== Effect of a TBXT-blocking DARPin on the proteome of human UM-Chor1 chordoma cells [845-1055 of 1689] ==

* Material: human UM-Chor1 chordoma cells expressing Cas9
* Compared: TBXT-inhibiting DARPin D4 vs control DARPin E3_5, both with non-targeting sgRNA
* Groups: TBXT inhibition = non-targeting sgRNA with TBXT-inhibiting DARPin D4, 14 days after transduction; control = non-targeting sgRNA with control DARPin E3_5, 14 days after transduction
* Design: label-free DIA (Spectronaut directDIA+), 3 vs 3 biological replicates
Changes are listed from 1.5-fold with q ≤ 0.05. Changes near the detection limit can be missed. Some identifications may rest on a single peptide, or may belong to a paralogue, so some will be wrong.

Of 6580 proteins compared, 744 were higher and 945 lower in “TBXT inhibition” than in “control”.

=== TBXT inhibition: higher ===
Acyltransferase PGAP2 (PGAP2): 1.8x, 3/3 agree; Estradiol 17-beta-dehydrogenase 11 (HSD17B11): 1.7x, 3/3 agree; NF-kappa-B inhibitor-like protein 1 (NFKBIL1): 1.7x, 3/3 agree; Isocitrate dehydrogenase [NAD] subunit beta, mitochondrial (IDH3B): 1.7x, 3/3 agree; Angiopoietin-related protein 2 (ANGPTL2): 1.7x, 3/3 agree; RNA-binding protein 3 (RBM3): 1.7x, 3/3 agree; Terminal uridylyltransferase 7 (TUT7): 1.7x, 3/3 agree; Myristoylated alanine-rich C-kinase substrate (MARCKS): 1.7x, 3/3 agree; p21-activated protein kinase-interacting protein 1 (PAK1IP1): 1.7x, 3/3 agree; Heat shock protein 75 kDa, mitochondrial (TRAP1): 1.7x, 3/3 agree; Ethanolaminephosphotransferase 1 (SELENOI): 1.7x, 3/3 agree; Solute carrier family 35 member F6 (SLC35F6): 1.7x, 3/3 agree.
Ubiquitin-like protein 5 (UBL5): 1.7x, 3/3 agree; U3 small nucleolar ribonucleoprotein protein IMP3 (IMP3): 1.7x, 3/3 agree; Splicing factor Cactin (CACTIN): 1.7x, 3/3 agree; Pentatricopeptide repeat-containing protein 1, mitochondrial (PTCD1): 1.7x, 3/3 agree; Calcium load-activated calcium channel (TMCO1): 1.7x, 3/3 agree; Poliovirus receptor (PVR): 1.7x, 3/3 agree; Peptidyl-prolyl cis-trans isomerase FKBP14 (FKBP14): 1.7x, 3/3 agree; Neurexophilin-4 (NXPH4): 1.7x, 3/3 agree; Transmembrane protein 161A (TMEM161A): 1.7x, 3/3 agree; Polymerase delta-interacting protein 2 (POLDIP2): 1.7x, 3/3 agree; NAD-dependent protein deacylase sirtuin-6 (SIRT6): 1.7x, 3/3 agree; Glycoprotein-N-acetylgalactosamine 3-beta-galactosyltransferase 1 (C1GALT1): 1.7x, 3/3 agree.
DnaJ homolog subfamily C member 25 (DNAJC25): 1.7x, 3/3 agree; Ubiquitin-conjugating enzyme E2 G2 (UBE2G2): 1.7x, 3/3 agree; Phosphatidylserine synthase 2 (PTDSS2): 1.7x, 3/3 agree; Serine/threonine-protein kinase LATS1 (LATS1): 1.7x, 3/3 agree; Coilin (COIL): 1.7x, 3/3 agree; Serine/threonine-protein kinase VRK2 (VRK2): 1.7x, 3/3 agree; Unconventional myosin-Va (MYO5A): 1.7x, 3/3 agree; DNA-directed RNA polymerases I, II, and III subunit RPABC5 (POLR2L): 1.7x, 3/3 agree; Tripeptidyl-peptidase 1 (TPP1): 1.7x, 3/3 agree; WD repeat-containing protein 36 (WDR36): 1.7x, 3/3 agree; Essential MCU regulator, mitochondrial (SMDT1): 1.7x, 3/3 agree; Alternative protein MKKS (MKKS): 1.7x, 3/3 agree.
Transmembrane protein 181 (TMEM181): 1.7x, 3/3 agree; Fatty acyl-CoA reductase 1 (FAR1): 1.7x, 3/3 agree; 18S rRNA (guanine-N(7))-methyltransferase (BUD23): 1.7x, 3/3 agree; Nucleoside diphosphate kinase 3 (NME3): 1.7x, 3/3 agree; Serine/threonine-protein kinase tousled-like 1 (TLK1): 1.7x, 3/3 agree; Probable thioesterase PNKD (PNKD): 1.7x, 3/3 agree; SOSS complex subunit B2 (NABP1): 1.7x, 3/3 agree; Growth arrest-specific protein 6 (GAS6): 1.7x, 3/3 agree; Protein LMBR1L (LMBR1L/LMBR1): 1.7x, 3/3 agree; GTP-binding protein 10 (GTPBP10): 1.7x, 3/3 agree; G-rich sequence factor 1 (GRSF1): 1.7x, 3/3 agree; Glia-derived nexin (SERPINE2): 1.7x, 3/3 agree.
Krueppel-like factor 16 (KLF16): 1.7x, 3/3 agree; Trans-Golgi network integral membrane protein 2 (TGOLN2): 1.7x, 3/3 agree; Magnesium transporter NIPA1 (NIPA1): 1.7x, 3/3 agree; Tetratricopeptide repeat protein 4 (TTC4): 1.7x, 3/3 agree; Electron transfer flavoprotein-ubiquinone oxidoreductase, mitochondrial (ETFDH): 1.7x, 3/3 agree; Pyruvate dehydrogenase protein X component, mitochondrial (PDHX): 1.7x, 3/3 agree; Uncharacterized protein C6orf136 (C6orf136): 1.7x, 3/3 agree; Vesicle transport protein GOT1B (GOLT1B): 1.7x, 3/3 agree; Myb-binding protein 1A (MYBBP1A): 1.7x, 3/3 agree; Zinc finger TRAF-type-containing protein 1 (ZFTRAF1): 1.7x, 3/3 agree; Transmembrane protein 126A (TMEM126A): 1.7x, 3/3 agree; Ubiquinol-cytochrome c reductase complex assembly factor 2 (UQCC2): 1.7x, 3/3 agree.
Mitochondrial thiamine pyrophosphate carrier (SLC25A19): 1.7x, 3/3 agree; PRA1 family protein 2 (PRAF2): 1.7x, 3/3 agree; Kinase D-interacting substrate of 220 kDa (KIDINS220): 1.7x, 3/3 agree; RRP15-like protein (RRP15): 1.7x, 3/3 agree; Synaptotagmin-like protein 2 (SYTL2): 1.7x, 3/3 agree; Leucine-rich PPR motif-containing protein, mitochondrial (LRPPRC): 1.7x, 3/3 agree; Calcium-transporting ATPase type 2C member 1 (ATP2C1): 1.7x, 3/3 agree; Palmitoyl-protein thioesterase ABHD10, mitochondrial (ABHD10): 1.7x, 3/3 agree; Anion exchange protein 2 (SLC4A2): 1.7x, 3/3 agree; Nucleotide sugar transporter SLC35D2 (SLC35D2): 1.7x, 3/3 agree; Cytochrome c oxidase subunit 4 isoform 1, mitochondrial (COX4I1): 1.7x, 3/3 agree; Inositol 1,4,5-trisphosphate receptor-interacting protein-like 2 (ITPRIPL2): 1.7x, 3/3 agree.
Folylpolyglutamate synthase, mitochondrial (FPGS): 1.7x, 3/3 agree; Zinc finger CCCH-type with G patch domain-containing protein (ZGPAT): 1.7x, 3/3 agree; Transcription elongation factor, mitochondrial (TEFM): 1.7x, 3/3 agree; Magnesium transporter MRS2 homolog, mitochondrial (MRS2): 1.7x, 3/3 agree; Ubiquitin carboxyl-terminal hydrolase 12 (USP12): 1.7x, 3/3 agree; DDB1- and CUL4-associated factor 6 (DCAF6): 1.7x, 3/3 agree; Presequence protease, mitochondrial (PITRM1): 1.7x, 3/3 agree; Mitochondrial ribosome-associated GTPase 1 (MTG1): 1.7x, 3/3 agree; Arginine-hydroxylase NDUFAF5, mitochondrial (NDUFAF5): 1.7x, 3/3 agree; Alpha-ketoglutarate dehydrogenase component 4 (KGD4): 1.7x, 3/3 agree; U3 small nucleolar RNA-associated protein 18 homolog (UTP18): 1.7x, 3/3 agree; DnaJ homolog subfamily C member 16 (DNAJC16): 1.7x, 3/3 agree.
DDB1- and CUL4-associated factor 8 (DCAF8): 1.7x, 3/3 agree; Mitochondrial disaggregase (CLPB): 1.7x, 3/3 agree; Small integral membrane protein 12 (SMIM12): 1.7x, 3/3 agree; RNA exonuclease 4 (REXO4): 1.7x, 3/3 agree; BolA-like protein 3 (BOLA3): 1.7x, 3/3 agree; Target of Nesh-SH3 (ABI3BP): 1.7x, 3/3 agree; Nucleolar protein 10 (NOL10): 1.7x, 3/3 agree; Mitochondrial import inner membrane translocase subunit Tim21 (TIMM21): 1.7x, 3/3 agree; Mitochondrial assembly of ribosomal large subunit protein 1 (MALSU1): 1.7x, 3/3 agree; Solute carrier family 25 member 32 (SLC25A32): 1.7x, 3/3 agree; ATP-dependent RNA helicase DDX24 (DDX24): 1.7x, 3/3 agree; Heparan sulfate 2-O-sulfotransferase 1 (HS2ST1): 1.7x, 3/3 agree.
Guanine nucleotide-binding protein G(i) subunit alpha-3 (GNAI3): 1.7x, 3/3 agree; Isocitrate dehydrogenase [NAD] subunit alpha, mitochondrial (IDH3A): 1.7x, 3/3 agree; Riboflavin kinase (RFK): 1.7x, 3/3 agree; U3 small nucleolar RNA-associated protein 14 homolog A (UTP14A): 1.7x, 3/3 agree; Mitochondrial import inner membrane translocase subunit TIM14 (DNAJC19): 1.7x, 3/3 agree; Neprilysin (MME): 1.7x, 3/3 agree; Kynureninase (KYNU): 1.7x, 3/3 agree; Nucleophosmin (NPM1): 1.7x, 3/3 agree; Acetyl-CoA acetyltransferase, mitochondrial (ACAT1): 1.6x, 3/3 agree.

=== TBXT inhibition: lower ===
Acetyl-CoA acetyltransferase, cytosolic (ACAT2): 2x, 3/3 agree; Calcium-binding protein 39-like (CAB39L): 2x, 3/3 agree; Erythroid differentiation-related factor 1 (EDRF1): 2x, 3/3 agree; Unconventional myosin-IXb (MYO9B): 2x, 3/3 agree; Parathymosin (PTMS): 2x, 3/3 agree; DENN domain-containing protein 3 (DENND3): 2x, 3/3 agree; Uncharacterized protein KIAA0513 (KIAA0513): 2x, 2/2 agree; MAP kinase-activated protein kinase 2 (MAPKAPK2): 2x, 3/3 agree; Proteasome subunit beta type-9 (PSMB9): 1.9x, 3/3 agree; Pirin (PIR): 1.9x, 3/3 agree; 1-phosphatidylinositol 4,5-bisphosphate phosphodiesterase gamma-2 (PLCG2): 1.9x, 3/3 agree; Oxysterol-binding protein 2 (OSBP2): 1.9x, 3/3 agree; Ribose-phosphate pyrophosphokinase 1 (PRPS1): 1.9x, 3/3 agree; Plastin-2 (LCP1): 1.9x, 3/3 agree; Tubulin alpha-8 chain (TUBA8): 1.9x, 3/3 agree; Coiled-coil domain-containing protein 141 (CCDC141): 1.9x, 3/3 agree; WAS/WASL-interacting protein family member 1 (WIPF1): 1.9x, 3/3 agree; Phosphoserine phosphatase (PSPH): 1.9x, 3/3 agree; Queuine tRNA-ribosyltransferase accessory subunit 2 (QTRT2): 1.9x, 3/3 agree; Fidgetin-like protein 1 (FIGNL1): 1.9x, 3/3 agree; HAUS augmin-like complex subunit 5 (HAUS5): 1.9x, 2/2 agree; Disks large homolog 3 (DLG3): 1.9x, 3/3 agree; DNA polymerase delta subunit 3 (POLD3): 1.9x, 3/3 agree; Serine/threonine-protein kinase VRK1 (VRK1): 1.9x, 3/3 agree; Mitogen-activated protein kinase kinase kinase 4 (MAP3K4): 1.9x, 3/3 agree; Nuclear factor of activated T-cells 5 (NFAT5): 1.9x, 3/3 agree; TBC1 domain family member 13 (TBC1D13): 1.9x, 3/3 agree.
Prolyl 4-hydroxylase subunit alpha-1 (P4HA1): 1.9x, 3/3 agree; Beta-centractin (ACTR1B): 1.9x, 3/3 agree; Dynein light chain Tctex-type 1 (DYNLT1): 1.9x, 3/3 agree; EH domain-containing protein 4 (EHD4): 1.9x, 3/3 agree; Transgelin-3 (TAGLN3): 1.9x, 2/2 agree; Cell adhesion molecule 4 (CADM4): 1.9x, 3/3 agree; E3 ubiquitin-protein ligase DTX3L (DTX3L): 1.9x, 3/3 agree; Beta-adrenergic receptor kinase 1 (GRK2): 1.9x, 3/3 agree; POTE ankyrin domain family member F (POTEF): 1.9x, 3/3 agree; Pre-rRNA-processing protein TSR2 homolog (TSR2): 1.9x, 3/3 agree; Protein canopy homolog 3 (CNPY3): 1.9x, 3/3 agree; Zinc finger protein 428 (ZNF428): 1.9x, 3/3 agree; L-fucose kinase (FCSK): 1.9x, 3/3 agree; Glycogen phosphorylase, brain form (PYGB): 1.9x, 3/3 agree; Tetratricopeptide repeat protein 1 (TTC1): 1.9x, 3/3 agree; Endogenous retrovirus group K member 21 Env polyprotein (ERVK-21/HERVK_113/HERV-K104): 1.9x, 3/3 agree; DNA damage-binding protein 2 (DDB2): 1.9x, 3/3 agree; Caveolin-1 (CAV1): 1.9x, 3/3 agree; Creatine kinase B-type (CKB): 1.9x, 3/3 agree; Double-stranded RNA-specific editase 1 (ADARB1): 1.9x, 3/3 agree; RanBP-type and C3HC4-type zinc finger-containing protein 1 (RBCK1): 1.9x, 3/3 agree; Gamma-adducin (ADD3): 1.9x, 3/3 agree; Chromobox protein homolog 5 (CBX5): 1.9x, 3/3 agree; Dihydrofolate reductase (DHFR): 1.9x, 3/3 agree; E3 ubiquitin-protein ligase LRSAM1 (LRSAM1): 1.9x, 3/3 agree; Actin-related protein 5 (ACTR5): 1.9x, 3/3 agree; Ras association domain-containing protein 7 (RASSF7): 1.9x, 3/3 agree.
Structural maintenance of chromosomes protein 2 (SMC2): 1.9x, 3/3 agree; Mitochondrial import inner membrane translocase subunit Tim9 (TIMM9): 1.9x, 3/3 agree; UDP-N-acetylhexosamine pyrophosphorylase-like protein 1 (UAP1L1): 1.9x, 3/3 agree; Histone H1.2 (H1-2): 1.9x, 3/3 agree; Wilms tumor protein 1-interacting protein (WTIP): 1.9x, 3/3 agree; Calmin (CLMN): 1.9x, 3/3 agree; Neutral amino acid transporter A (SLC1A4): 1.9x, 3/3 agree; E3 ubiquitin-protein ligase PDZRN3 (PDZRN3): 1.9x, 3/3 agree; Galactose-1-phosphate uridylyltransferase (GALT): 1.9x, 3/3 agree; Carbohydrate sulfotransferase 3 (CHST3): 1.9x, 3/3 agree; Serine racemase (SRR): 1.9x, 3/3 agree; Carboxymethylenebutenolidase homolog (CMBL): 1.9x, 3/3 agree; PRKCA-binding protein (PICK1): 1.9x, 3/3 agree; Mitogen-activated protein kinase 12 (MAPK12): 1.9x, 3/3 agree; Thioredoxin domain-containing protein 17 (TXNDC17): 1.9x, 3/3 agree; ATP synthase F(0) complex subunit 8 (MT-ATP8): 1.9x, 3/3 agree; Condensin-2 complex subunit D3 (NCAPD3): 1.9x, 3/3 agree; Sodium/hydrogen exchanger 6 (SLC9A6): 1.9x, 3/3 agree; Palladin (PALLD): 1.9x, 3/3 agree; Proteasome subunit beta type-10 (PSMB10): 1.9x, 3/3 agree; Small ribosomal subunit protein bS18m (MRPS18C): 1.9x, 3/3 agree; Interferon-induced protein with tetratricopeptide repeats 2 (IFIT2): 1.9x, 3/3 agree; Polyprenal reductase (SRD5A3): 1.9x, 3/3 agree; Tyrosine-protein kinase Fer (FER): 1.9x, 3/3 agree; ATP-binding cassette sub-family B member 6 (ABCB6): 1.8x, 3/3 agree; Discoidin domain-containing receptor 2 (DDR2): 1.8x, 3/3 agree; Glucose-fructose oxidoreductase domain-containing protein 1 (GFOD1): 1.8x, 3/3 agree.
taurus) similar to C4b-binding protein alpha chain (ENSEMBL:ENSBTAP00000034412): 1.8x, 3/3 agree; Caspase-8 (CASP8): 1.8x, 3/3 agree; Replication factor C subunit 5 (RFC5): 1.8x, 3/3 agree; Migration and invasion enhancer 1 (MIEN1): 1.8x, 3/3 agree; Ribonucleoside-diphosphate reductase large subunit (RRM1): 1.8x, 3/3 agree; Glutamine--fructose-6-phosphate aminotransferase [isomerizing] 1 (GFPT1): 1.8x, 3/3 agree; Aldehyde dehydrogenase family 3 member B1 (ALDH3B1): 1.8x, 3/3 agree; Centrosomal protein 43 (CEP43): 1.8x, 3/3 agree; Ephrin type-A receptor 2 (EPHA2): 1.8x, 3/3 agree; Protein N-terminal glutamine amidohydrolase (NTAQ1): 1.8x, 3/3 agree; THO complex subunit 3 (THOC3): 1.8x, 3/3 agree; Protein unc-119 homolog B (UNC119B): 1.8x, 3/3 agree; Rhotekin (RTKN): 1.8x, 3/3 agree; Ras-related protein Rab-15 (RAB15): 1.8x, 2/2 agree; Gamma-glutamylaminecyclotransferase (GGACT): 1.8x, 3/3 agree; Kinesin light chain 3 (KLC3): 1.8x, 3/3 agree; Acylamino-acid-releasing enzyme (APEH): 1.8x, 3/3 agree; AP-3 complex subunit sigma-2 (AP3S2): 1.8x, 3/3 agree; CD70 antigen (CD70): 1.8x, 3/3 agree; FAS-associated factor 1 (FAF1): 1.8x, 3/3 agree; Cyclin-dependent kinase 2 (CDK2): 1.8x, 3/3 agree; Pleckstrin homology-like domain family B member 1 (PHLDB1): 1.8x, 3/3 agree; Interferon-induced, double-stranded RNA-activated protein kinase (EIF2AK2): 1.8x, 3/3 agree; Serine/threonine-protein phosphatase 2A catalytic subunit alpha isoform (PPP2CA): 1.8x, 3/3 agree; Gasdermin-D (GSDMD): 1.8x, 3/3 agree.